== Bos taurus TMEM63B (Transmembrane protein 63B) ==

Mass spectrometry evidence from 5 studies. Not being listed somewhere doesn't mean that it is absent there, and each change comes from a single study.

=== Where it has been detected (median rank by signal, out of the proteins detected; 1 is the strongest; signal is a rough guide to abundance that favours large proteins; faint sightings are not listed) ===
  4-6 cell embryo — no. 820 of 1600 (1 study)
  embryo — no. 1000 of 1700 (1 study)
  8-12 cell embryo — no. 1100 of 1600 (1 study)
  granulosa cells — no. 2800 of 4100 (1 study)
  myoblasts — no. 3200 of 4800 (1 study)

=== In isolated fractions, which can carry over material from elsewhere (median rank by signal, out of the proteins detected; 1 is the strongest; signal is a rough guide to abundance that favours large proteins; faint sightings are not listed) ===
  rod outer segments, membranes — no. 620 of 2900 (1 study)

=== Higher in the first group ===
  conventional differentiation medium vs undifferentiated myoblasts in myoblast medium, in primary bovine myoblast lines derived from skeletal muscle and expanded in culture: 1.5-fold (n=2)